Pseudomonas putida rplU – Large ribosomal subunit protein bL21

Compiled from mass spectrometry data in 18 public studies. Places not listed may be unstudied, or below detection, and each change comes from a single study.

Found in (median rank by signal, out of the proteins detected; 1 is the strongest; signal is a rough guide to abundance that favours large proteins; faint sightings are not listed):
- cultured cells; #78 of 2000 (17 studies, middle half 66 to 120)

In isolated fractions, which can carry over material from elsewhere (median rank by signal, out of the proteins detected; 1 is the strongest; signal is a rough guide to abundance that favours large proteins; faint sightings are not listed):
- cultured cells, membranes; #150 of 2400 (1 study)

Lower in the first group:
- CRISPRi of PP_0813, PP_0815, PP_1317 vs control strain — Pseudomonas putida KT2440 isoprenol-producing CRISPRi strains — 1.6× (n=3)
- CRISPRi PP_0368+PP_0751+PP_0812+PP_0815 vs control strain — Pseudomonas putida KT2440 CRISPRi strains engineered for isoprenol production — 1.6× (n=3)
- CRISPRi PP_0368+PP_0812+PP_0813+PP_0815 vs control strain — Pseudomonas putida KT2440 CRISPRi strains engineered for isoprenol production — 1.6× (n=3)
- CRISPRi PP_0368+PP_0812+PP_0815+PP_2136 vs control strain — Pseudomonas putida KT2440 CRISPRi strains engineered for isoprenol production — 1.6× (n=3)
- CRISPRi PP_0813+PP_0814+PP_0815 vs control strain — Pseudomonas putida KT2440 CRISPRi strains engineered for isoprenol production — 1.9× (n=3)
- 30 mM NaF vs no NaF in PP_3125 deletion — Pseudomonas putida KT2440 cells in early exponential growth — 1.7× (n=3)